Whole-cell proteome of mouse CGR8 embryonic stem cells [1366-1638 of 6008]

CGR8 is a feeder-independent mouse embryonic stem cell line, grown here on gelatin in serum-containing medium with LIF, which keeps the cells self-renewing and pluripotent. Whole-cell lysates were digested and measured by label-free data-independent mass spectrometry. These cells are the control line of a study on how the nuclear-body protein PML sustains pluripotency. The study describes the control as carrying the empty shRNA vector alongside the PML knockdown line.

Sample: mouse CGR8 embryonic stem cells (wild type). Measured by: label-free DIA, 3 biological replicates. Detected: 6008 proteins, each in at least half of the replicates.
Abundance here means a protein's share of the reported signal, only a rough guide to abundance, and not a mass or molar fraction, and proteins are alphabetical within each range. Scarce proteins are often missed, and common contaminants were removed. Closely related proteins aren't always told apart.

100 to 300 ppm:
Adk [P55264]
Agps [Q8C0I1]
Akr1b8 [P45377]
Aqr [Q8CFQ3]
Arhgap32 [Q811P8]
Arpc4 [P59999]
Bag6 [Q9Z1R2]
Ccar2 [Q8VDP4]
Cdc42bpb [Q7TT50]
Cdca8 [Q8BHX3]
Cenpv [Q9CXS4]
Chd1 [P40201]
Ckap2 [Q3V1H1]
Cnpy2 [Q9QXT0]
Cops3 [O88543]
Cops8 [Q8VBV7]
Crmp1 [P97427]
Ctps1 [P70698]
Dglucy [Q8BH86]
Dhtkd1 [A2ATU0]
Dnm2 [P39054]
Dync1i2 [O88487]
Dynll2 [Q9D0M5]
Eif4a2 [P10630]
Erp29 [P57759]
Fam50a [Q9WV03]
Fxr2 [Q9WVR4]
Gaa [P70699]
Gnb2 [P62880]
Gtf2f2 [Q8R0A0]
Heatr3 [Q8BQM4]
Hexb [P20060]
Hk1 [P17710]
Hsd17b12 [O70503]
Idh3b [Q91VA7]
Incenp [Q9WU62]
Ints3 [Q7TPD0]
Isoc2a [P85094]
Kif15 [Q6P9L6]
Kif23 [E9Q5G3]
Krt8 [P11679]
Ktn1 [Q61595]
Lamb1 [P02469]
Lancl1 [O89112]
Luc7l [Q9CYI4]
Myo1c [Q9WTI7]
Ndufb9 [Q9CQJ8]
Nol10 [Q5RJG1]
Nosip [Q9D6T0]
Nufip2 [Q5F2E7]
Nup205 [A0A0J9YUD5]
Nup43 [P59235]
Nup88 [Q8CEC0]
Otud4 [B2RRE7]
Pacsin3 [Q99JB8]
Pcyt1b [Q811Q9]
Pdzd8 [B9EJ80]
Pfdn4 [Q3UWL8]
Pfdn6 [Q03958]
Pgm3 [Q9CYR6]
Plekhf2 [Q91WB4]
Ppp2r2a [Q6P1F6]
Prim1 [P20664]
Prxl2a [Q9CYH2]
Psmb6 [Q60692]
Ptk7 [Q8BKG3]
Uncharacterized protein C11orf98 homolog (Q9D937)
Rab11b/Rab11a [P46638]
Rab14 [Q91V41]
Recql5 [Q8VID5]
Rimoc1 [Q8BR90]
Rpf2 [Q9JJ80]
Rpl22l1 [Q9D7S7]
Rrm2 [P11157]
Scml2 [B1AVB3]
Septin11 [Q8C1B7]
Sf3b6 [P59708]
Slc38a4 [Q8R1S9]
Smc4 [Q8CG47]
Sparc [P07214]
Spn [P15702]
Srp68 [Q8BMA6]
Stmn1 [P54227]
Swap70 [Q6A028]
Thap4 [Q6P3Z3]
Tmod3 [Q9JHJ0]
Trim33 [Q99PP7]
Trip10 [Q8CJ53]
Tssc4 [Q9JHE7]
Tubb3 [Q9ERD7]
Twf1 [Q91YR1]
Txnrd1 [Q9JMH6]
Uqcrq [Q9CQ69]
Utp20 [Q5XG71]
Vps4b [P46467]
Wapl [Q65Z40]
Wbp2 [P97765]
Wdhd1 [P59328]
Wdr76 [A6PWY4]
Zc3h18 [Q0P678]
Zfp936 [Q3ULA8]

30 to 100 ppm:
Aaas [P58742]
Abcb7 [Q61102]
Abi1 [Q8CBW3]
Adprs [Q8CG72]
Afdn [Q9QZQ1]
Aldh6a1 [Q9EQ20]
Alkbh5 [Q3TSG4]
Ap1b1 [O35643]
Arl3 [Q9WUL7]
Arl6ip5 [Q8R5J9]
Arpc5l [Q9D898]
Baiap2 [Q8BKX1]
Bccip [Q9CWI3]
Birc6 [O88738]
Bms1 [Q6PGF5]
Bpnt1 [Q9Z0S1]
Camsap3 [Q80VC9]
Casp3 [P70677]
Ccdc25 [Q78PG9]
Cdk11b [P24788]
Cdk4 [P30285]
Cep170 [Q6A065]
Ckap5 [A2AGT5]
Clasp1 [Q80TV8]
Cops5 [O35864]
Crip2 [Q9DCT8]
Cripto [P51865]
Crkl [P47941]
Cryz [P47199]
Ctcf [Q61164]
Cyb5b [Q9CQX2]
Dhodh [O35435]
Dido1 [Q8C9B9]
Dlgap5 [Q8K4R9]
Dnajb11 [Q99KV1]
Dnajc19 [Q9CQV7]
Dnajc21 [E9Q8D0]
Dnm1/Dnm2/Dnm3 [P39053]
Dnttip2 [Q8R2M2]
Dr1 [Q91WV0]
Dst [Q91ZU6]
Edc3 [Q8K2D3]
Eed [Q921E6]
Eif1 [P48024]
Eif4enif1 [Q9EST3]
Elp3 [Q9CZX0]
Emd [O08579]
Faf1 [P54731]
Fdxr [Q61578]
Fip1l1 [Q9D824]
Gatad2a [Q8CHY6]
Glg1 [Q61543]
Gsto1 [O09131]
Gtf2b [P62915]
Guk1 [Q64520]
Hadhb [Q99JY0]
Hdac2 [P70288]
Hexim2 [Q3TVI4]
Hnrnph2 [P70333]
Hnrnpul1 [Q8VDM6]
Iars2 [Q8BIJ6]
Impa2 [Q91UZ5]
Ipo4 [Q8VI75]
Kif13b [A0A286YCV9]
Kif4 [P33174]
Klc2 [O88448]
Kpna3 [O35344]
Lgals3 [P16110]
Macroh2a2 [Q8CCK0]
Mad1l1 [Q9WTX8]
Marcksl1 [P28667]
Mdc1 [Q5PSV9]
Mesd [Q9ERE7]
Micall2 [Q3TN34]
Mlec [Q6ZQI3]
Mri1 [Q9CQT1]
Mrps22 [Q9CXW2]
Mrps6 [P58064]
Mydgf [Q9CPT4]
Myof [Q69ZN7]
Naa10 [Q9QY36]
Ndufa10 [Q99LC3]
Ndufa2 [Q9CQ75]
Nid1 [P10493]
Nid2 [O88322]
Nol6 [Q8R5K4]
Nomo1 [Q6GQT9]
Nsdhl [Q9R1J0]
Nup188 [Q6ZQH8]
Nup62 [Q63850]
Nvl [Q9DBY8]
Pafah1b3 [Q61205]
Pcca [Q91ZA3]
Pcm1 [Q9R0L6]
Pcyox1 [Q9CQF9]
Pdcd6ip [Q9WU78]
Pdlim5 [Q8CI51]
Pgam5 [Q8BX10]
Pgrmc2 [Q80UU9]
Pnpt1 [Q8K1R3]
Poglut1 [Q8BYB9]
Pold3 [Q9EQ28]
Ppan [Q91YU8]
Ppig [A2AR02]
Ppp1r14b [Q62084]
Ppp1r7 [Q3UM45]
Ppp5c [Q60676]
Psmb2 [Q9R1P3]
Psme1 [P97371]
Psmf1 [Q8BHL8]
Pspc1 [Q8R326]
Ptgr1 [Q91YR9]
Qki [Q9QYS9]
Rabif [Q91X96]
Rac3/Rac1/Rac2 [P60764]
Rad50 [P70388]
Rad51 [Q08297]
Rbm10 [Q99KG3]
Rbm26 [Q6NZN0]
Rbm27 [Q5SFM8]
Rbm34 [Q8C5L7]
Rcor2 [Q8C796]
Rfc1 [P35601]
Rfc3 [Q8R323]
Rps19bp1 [Q8C6B9]
Rrp36 [Q3UFY0]
Rsrc2 [A2RTL5]
Saal1 [Q9D2C2]
Sart1 [Q9Z315]
Sccpdh [Q8R127]
Scfd1 [Q8BRF7]
Sdf2l1 [Q9ESP1]
Sec63 [Q8VHE0]
Sgta [Q8BJU0]
Sh3gl1 [Q62419]
Sin3a [Q60520]
Snap47 [Q8R570]
Snrpc [Q62241]
Srp54 [P14576]
Srsf11 [E9Q6E5]
Stub1 [Q9WUD1]
Suclg2 [Q9Z2I8]
Supt6h [Q62383]
Suz12 [Q80U70]
Taf6 [Q62311]
Tet1 [Q3URK3]
Thumpd1 [Q99J36]
Timm13 [P62075]
Timm50 [Q9D880]
Tle4 [Q62441]
Tmed10 [Q9D1D4]
Tollip [Q9QZ06]
Tpm4 [Q6IRU2]
Trmt112 [Q9DCG9]
Tsr2 [Q8C8T8]
Ttc1 [Q91Z38]
Tut4 [B2RX14]
Txndc5 [Q91W90]
Uba3 [Q8C878]
Ube2o [Q6ZPJ3]
Uqcrb [Q9D855]
Usp28 [Q5I043]
Vamp3 [P63024]
Vasp [P70460]
Vbp1 [P61759]
Wdr36 [Q3TAQ9]
Wdr46 [Q9Z0H1]
Wdr70 [Q3TWF6]
Zfp57 [Q8C6P8]
Znf207 [Q9JMD0]
Znf622 [Q91VY9]
Znf638 [Q61464]